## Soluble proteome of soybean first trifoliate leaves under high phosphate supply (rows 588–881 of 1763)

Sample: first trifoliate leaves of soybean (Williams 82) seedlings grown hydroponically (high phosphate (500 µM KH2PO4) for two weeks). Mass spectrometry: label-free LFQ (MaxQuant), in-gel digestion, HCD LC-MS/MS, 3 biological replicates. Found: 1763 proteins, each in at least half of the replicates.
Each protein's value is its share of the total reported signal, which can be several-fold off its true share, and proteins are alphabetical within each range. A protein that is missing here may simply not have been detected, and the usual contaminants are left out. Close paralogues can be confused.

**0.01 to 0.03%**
id,name
A0A0R0EPA1,Uncharacterized protein
A0A0R0ERR0,AAA+ ATPase domain-containing protein
A0A0R0F5U2,Uncharacterized protein
A0A0R0FE22,40S ribosomal protein S26
A0A0R0G3Y8,4-hydroxy-4-methyl-2-oxoglutarate aldolase
A0A0R0GB74,adenylate kinase
A0A0R0H1W3,Alpha-L-arabinofuranosidase B arabinose-binding domain-containing protein
A0A0R0IL89,Alpha-galactosidase
A0A0R0IRJ4,Obg-like ATPase 1
A0A0R0LJG5,leucine--tRNA ligase
A0A0R4J305,AAA+ ATPase domain-containing protein
A0A0R4J4D0,Ras-related protein Rab7
A0A0R4J4S6,NADPH-protochlorophyllide oxidoreductase
A0A0R4J564,Uncharacterized protein
AAT,Aspartate aminotransferase
B0M1A9,Peroxisomal 3-ketoacyl-CoA thiolase
C6SW24,Proteasome subunit beta
C6SWP1,"Thylakoid lumenal 15 kDa protein 1, chloroplastic"
C6SX86,Large ribosomal subunit protein uL15/eL18 domain-containing protein
C6SXN0,Uncharacterized protein
C6SYE0,40S ribosomal protein S21
C6SYZ8,Ribosomal protein L13a
C6SZW2,E2 ubiquitin-conjugating enzyme
C6T0E8,60S ribosomal protein L18a
C6T175,Uncharacterized protein
C6T7J8,Thylakoid membrane protein slr0575
CHI1A/CHI1,Chalcone--flavanone isomerase 1A
CHS13,chalcone synthase
COX2,"Cytochrome c oxidase subunit 2, mitochondrial"
GF14D,14-3-3-like protein D
GIP1,Probable aspartic proteinase GIP1
GLYMA_01G047000,60S ribosomal protein L34
GLYMA_01G177700,Xaa-Pro aminopeptidase
GLYMA_01G201000,Large ribosomal subunit protein uL11c
GLYMA_01G225200,Long-chain-fatty-acid--CoA ligase
GLYMA_03G176400,ATP phosphoribosyltransferase
GLYMA_03G219500,"Probable glutamyl endopeptidase, chloroplastic"
GLYMA_04G222400,Chalcone-flavonone isomerase family protein
GLYMA_04G228400,Sigma 54 modulation/S30EA ribosomal protein C-terminal domain-containing protein
GLYMA_05G046700,argininosuccinate synthase
GLYMA_05G152000,Adenosylhomocysteinase
GLYMA_06G231500,Malate dehydrogenase
GLYMA_07G162900,"Allene oxide synthase, chloroplastic-like"
GLYMA_08G050100,T-complex protein 1 subunit delta
GLYMA_08G219200,DUF1995 domain-containing protein
GLYMA_09G171600,Annexin
GLYMA_09G258000,Cysteine synthase
GLYMA_10G014300,Proteasome subunit alpha type
GLYMA_10G058200,Phenylalanine ammonia-lyase
GLYMA_11G124800,"Membrane-associated 30 kDa protein, chloroplastic"
GLYMA_12G172800,Protein disulfide-isomerase
GLYMA_13G057500,40S ribosomal protein S19
GLYMA_13G130900,Uncharacterized protein
GLYMA_13G148400,Peptidylprolyl isomerase
GLYMA_13G177900,Small ribosomal subunit protein uS5c
GLYMA_13G199800,Annexin
GLYMA_13G207900,dihydroxy-acid dehydratase
GLYMA_13G357200,Small ribosomal subunit protein uS17c
GLYMA_14G023600,Uncharacterized protein
GLYMA_14G038200,Cysteine proteinase inhibitor
GLYMA_15G012500,Phosphoribulokinase/uridine kinase domain-containing protein
GLYMA_15G061300,inorganic diphosphatase
GLYMA_16G007700,Germin-like protein
GLYMA_16G142600,V-type proton ATPase subunit H
GLYMA_17G127100,26S proteasome regulatory subunit RPN7
GLYMA_18G005800,Bifunctional inhibitor/plant lipid transfer protein/seed storage helical domain-containing protein
GLYMA_18G091500,NAD-dependent epimerase/dehydratase domain-containing protein
GLYMA_18G242300,isopentenyl-diphosphate Delta-isomerase
GLYMA_19G242300,Cysteine synthase
GLYMA_20G129700,S-methyl-5-thioribose kinase
H2D5S3,Malate dehydrogenase
HSP90-1,HSP90-1
I1J6L0,Uncharacterized protein
I1JJQ4,Uncharacterized protein
I1JM69,40S ribosomal protein S8
I1JMY1,non-reducing end alpha-L-arabinofuranosidase
I1JPJ4,40S ribosomal protein S23
I1JSR4,PsbP C-terminal domain-containing protein
I1JT00,PCI domain-containing protein
I1JUU8,lactoylglutathione lyase
I1JYG6,NAC-A/B domain-containing protein
I1K4U3,PCI domain-containing protein
I1KAB1,L-ascorbate peroxidase
I1KC47,Proteasome subunit beta
I1KC56,Aspartyl aminopeptidase
I1KFE9,Uncharacterized protein
I1KGT1,"Photosynthetic NDH subunit of subcomplex B 1, chloroplastic"
I1KGZ2,AB hydrolase-1 domain-containing protein
I1KM24,RRM domain-containing protein
I1KSL6,T-complex protein 1 subunit alpha
I1KTB0,"ATP synthase 24 kDa subunit, mitochondrial"
I1KW78,Cytochrome P450 monooxygenase
I1L530,PCI domain-containing protein
I1L5Z7,V-type proton ATPase subunit
I1L7G4,"NADH dehydrogenase [ubiquinone] flavoprotein 1, mitochondrial"
I1L7P0,ATP-dependent Clp protease proteolytic subunit
I1LCN7,Coatomer subunit alpha
I1LFD2,PsbP C-terminal domain-containing protein
I1LMA5,Uncharacterized protein
I1LNY6,Carboxypeptidase
I1LTE6,Protein transport protein Sec61 subunit gamma
I1LYP8,NAD-dependent epimerase/dehydratase domain-containing protein
I1M4E6,NADP-dependent oxidoreductase domain-containing protein
I1M6P9,dihydrolipoyllysine-residue succinyltransferase
I1MDV8,3-hydroxyacyl-[acyl-carrier-protein] dehydratase
I1MGI7,Importin subunit alpha
I1MM08,Malic enzyme
I1MMY0,Isopropylmalate dehydrogenase-like domain-containing protein
I1MN39,Proteasome subunit alpha type
I1MV74,ATP-dependent Clp protease proteolytic subunit
I1MX60,Glutathione peroxidase
I1MXD6,Legumain prodomain domain-containing protein
I1MXX5,Proteasome subunit alpha type
I1MZM7,Ycf54-like protein
I1MZW3,E1 ubiquitin-activating enzyme
I1N3A6,Alpha-galactosidase
I1N447,3-deoxy-8-phosphooctulonate synthase
I1N933,"Adenylosuccinate synthetase, chloroplastic"
I1NEH6,Probable voltage-gated potassium channel subunit beta
I1NFB9,Diphosphomevalonate decarboxylase
I1NFG9,Protein phosphatase 2A structural subunit
I1NH45,Peroxidase
IFS2,2-hydroxyisoflavanone synthase
K7KSZ3,"Chlorophyll a-b binding protein, chloroplastic"
K7L827,Uncharacterized protein
K7LS11,3-oxoacyl-[acyl-carrier-protein] reductase
K7MB75,Coatomer subunit epsilon
K7N0E4,Small ribosomal subunit protein cS22
KTI-2,Kunitz trypsin protease inhibitor
LOC100305930,Ferredoxin thioredoxin reductase alpha chain domain-containing protein
LOC100306184,"ATP synthase subunit d, mitochondrial"
LOC100499635,Serine hydroxymethyltransferase
LOC100499912,Small ribosomal subunit protein uS10 domain-containing protein
LOC100500691,4-hydroxy-4-methyl-2-oxoglutarate aldolase
LOC100527246,60S ribosomal protein L27
LOC100527604,Outer envelope membrane protein 7
LOC100527742,Trypsin inhibitor 26 kDa isoform
LOC100527770,Stress-response A/B barrel domain-containing protein
LOC100775292,"glucan endo-1,3-beta-D-glucosidase"
LOC100776446,Bifunctional aspartate aminotransferase and glutamate/aspartate-prephenate aminotransferase
LOC100776765,DUF642 domain-containing protein
LOC100777482,60S acidic ribosomal protein P0
LOC100780187,V-type proton ATPase subunit C
LOC100780415,Dolichyl-diphosphooligosaccharide--protein glycosyltransferase subunit 2
LOC100780845,PCI domain-containing protein
LOC100781928,"Glyoxylate/succinic semialdehyde reductase 2, chloroplastic"
LOC100783464,NADP-dependent oxidoreductase domain-containing protein
LOC100783766,Glutathione reductase
LOC100785606,"Enoyl-[acyl-carrier-protein] reductase [NADH], chloroplastic"
LOC100786435,"Pyruvate, phosphate dikinase"
LOC100788766,MPBQ/MBSQ family SAM-binding methyltransferase profile domain-containing protein
LOC100790239,NAD(P)-binding domain-containing protein
LOC100790574,"glutamate-1-semialdehyde 2,1-aminomutase"
LOC100791896,Prohibitin
LOC100791934,Calcium-transporting ATPase
LOC100793021,4-alpha-glucanotransferase
LOC100793227,Prohibitin
LOC100793494,CCT-theta
LOC100794066,UTP--glucose-1-phosphate uridylyltransferase
LOC100800463,Ribosomal protein L35A
LOC100800863,Pyrophosphate--fructose 6-phosphate 1-phosphotransferase subunit alpha
LOC100801145,Large ribosomal subunit protein bL27c
LOC100801514,WIT1/2 N-terminal helical bundle domain-containing protein
LOC100801527,"Probable N-acetyl-gamma-glutamyl-phosphate reductase, chloroplastic"
LOC100803418,Spermidine hydroxycinnamoyl transferase
LOC100804119,DUF642 domain-containing protein
LOC100806844,Formate--tetrahydrofolate ligase
LOC100806895,Plastid lipid-associated protein/fibrillin conserved domain-containing protein
LOC100809224,protein-disulfide reductase
LOC100810005,Glutathione reductase
LOC100810475,"Enoyl-[acyl-carrier-protein] reductase [NADH], chloroplastic"
LOC100810598,"PGR5-like protein 1A, chloroplastic"
LOC100811802,Enoyl reductase (ER) domain-containing protein
LOC100813414,Uncharacterized protein
LOC100814030,Thioredoxin domain-containing protein
LOC100816354,AAA+ ATPase domain-containing protein
LOC100816840,Clp R domain-containing protein
LOC100817017,Magnesium-protoporphyrin IX methyltransferase C-terminal domain-containing protein
LOC100818408,ADP/ATP translocase
LOC100818917,Non-specific lipid-transfer protein
LOC100819391,KOW domain-containing protein
Pap3,Purple acid phosphatase
rpl16,Large ribosomal subunit protein uL16c
rps15,Small ribosomal subunit protein uS15c
rps19,Small ribosomal subunit protein uS19c
rps2,Small ribosomal subunit protein uS2c
rps8,Small ribosomal subunit protein uS8c
SBPRP,Proline-rich protein

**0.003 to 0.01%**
gene_or_accession,protein
A0A0R0EPH6,"Triosephosphate isomerase, chloroplastic"
A0A0R0G924,ubiquitinyl hydrolase 1
A0A0R0GG96,Aconitase/3-isopropylmalate dehydratase large subunit alpha/beta/alpha domain-containing protein
A0A0R0HYJ0,acylaminoacyl-peptidase
A0A0R0JUR8,AB hydrolase-1 domain-containing protein
A0A0R0JVM8,Uncharacterized protein
A0A0R0KHF0,Phytocyanin domain-containing protein
A0A0R4J5B5,3-isopropylmalate dehydrogenase
AIR12,AIR12
ALAAT1,alanine transaminase
atpI,"ATP synthase subunit a, chloroplastic"
C6SVB8,40S ribosomal protein S24
C6SVL1,Ribosomal protein
C6T030,Uncharacterized protein
C6T3V8,Uncharacterized protein
C6TA11,diaminopimelate decarboxylase
C6TDZ1,Aquaporin PIP2-4
C6THA0,spermidine synthase
ELF1B,Translation elongation factor EF1B beta/delta subunit guanine nucleotide exchange domain-containing protein
gdh1,Glutamate dehydrogenase
GLYMA_02G036300,ATP citrate synthase
GLYMA_02G241100,UTP--glucose-1-phosphate uridylyltransferase
GLYMA_02G289400,Lipocalin/cytosolic fatty-acid binding domain-containing protein
GLYMA_04G065600,Bifunctional inhibitor/plant lipid transfer protein/seed storage helical domain-containing protein
GLYMA_05G240700,aspartate-semialdehyde dehydrogenase
GLYMA_06G020700,Methyltransferase
GLYMA_06G078500,Proteasome subunit beta
GLYMA_06G109300,"30S ribosomal protein S13, chloroplastic"
GLYMA_07G202900,Ras-related protein RABA1f
GLYMA_08G015300,Aquaporin PIP1-6
GLYMA_08G015900,Puromycin-sensitive aminopeptidase
GLYMA_11G105900,CSD domain-containing protein
GLYMA_11G110000,DUF1731 domain-containing protein
GLYMA_14G070500,Thioredoxin
GLYMA_14G152900,Proteasome subunit beta
GLYMA_15G042100,Cupin type-1 domain-containing protein
GLYMA_15G148900,Translationally-controlled tumor protein homolog
GLYMA_18G113100,Uncharacterized protein
GLYMA_18G213900,Elongation factor P
GLYMA_19G153200,Elongation factor Tu
GSTU41,Glutathione S-transferase
I1J727,Tau class glutathione S-transferase
I1JE09,40S ribosomal protein S16
I1JHP9,CBS domain-containing protein
I1JK48,GrpE protein homolog
I1K180,Rhodanese domain-containing protein
I1K3R3,ACT domain-containing protein
I1K7Q8,NmrA-like domain-containing protein
I1KM00,"Ferredoxin--nitrite reductase, chloroplastic"
I1KP69,Uncharacterized protein
I1KZK2,T-complex protein 1 subunit zeta
I1L3K3,Clp R domain-containing protein
I1L506,NAD(P)-binding domain-containing protein
I1L5K0,Sec16 Sec23-binding domain-containing protein
I1LEI1,Uncharacterized protein
I1LGM2,STI1 domain-containing protein
I1LI05,"GDP-mannose 4,6-dehydratase"
I1LRD0,2-carboxy-D-arabinitol-1-phosphatase
I1LRE4,T-complex protein 1 subunit beta
I1LSB5,"Ketol-acid reductoisomerase, chloroplastic"
I1MGG7,dihydrolipoyl dehydrogenase
I1MSU1,Xylose isomerase
I1MTU1,Malate dehydrogenase
I1MZV4,Malonyltransferase
I1N362,Peroxidase
I1NHH3,ArsA/GET3 Anion-transporting ATPase-like domain-containing protein
K7K8I2,Protease Do-like PDZ domain-containing protein
K7MQY6,Peptidase S9 prolyl oligopeptidase catalytic domain-containing protein
K7MS61,Maintenance of Photosystem II under High light 2 C-terminal domain-containing protein
LOC100301880,Peroxisomal biogenesis factor 11 family protein
LOC100306409,Bifunctional inhibitor/plant lipid transfer protein/seed storage helical domain-containing protein
LOC100306505,UspA domain-containing protein
LOC100306643,KOW domain-containing protein
LOC100499963,Ribosomal eL28/Mak16 domain-containing protein
LOC100500058,MD-2-related lipid-recognition domain-containing protein
LOC100776544,Prolyl endopeptidase
LOC100782581,signal-recognition-particle GTPase
LOC100786287,Dual specificity protein phosphatase 4
LOC100786646,Lipoxygenase
LOC100787970,Glucose-6-phosphate 1-epimerase
LOC100789705,ATP synthase subunit beta
LOC100789781,Cytochrome c domain-containing protein
LOC100792682,Uncharacterized protein
LOC100793361,ABC-type xenobiotic transporter
LOC100795843,Thioredoxin domain-containing protein
LOC100795901,Phytocyanin domain-containing protein
LOC100796372,Co-chaperone protein p23
LOC100802469,Coatomer subunit beta
LOC100803581,NADH:flavin oxidoreductase/NADH oxidase N-terminal domain-containing protein
LOC100805278,Uncharacterized protein
LOC100807416,Histidine kinase/HSP90-like ATPase domain-containing protein
LOC100807480,Uncharacterized protein
LOC100808324,Phosphotransferase
LOC100809163,Riboflavin synthase
LOC100809668,Enoyl reductase (ER) domain-containing protein
LOC100810611,Large ribosomal subunit protein uL6 alpha-beta domain-containing protein
LOC100810796,Rhodanese domain-containing protein
LOC100818572,phosphoribosylformylglycinamidine synthase
LOC100819867,"Carbamoyl phosphate synthase arginine-specific large chain, chloroplastic"
LOC102666289,L-ascorbate oxidase
LOC547698,Ferritin
ndhJ,"NAD(P)H-quinone oxidoreductase subunit J, chloroplastic"
Q39817,Calnexin homolog
rps16,Small ribosomal subunit protein bS16c
TUFB1,"Elongation factor Tu, chloroplastic"
XTH1,Xyloglucan endotransglucosylase/hydrolase 1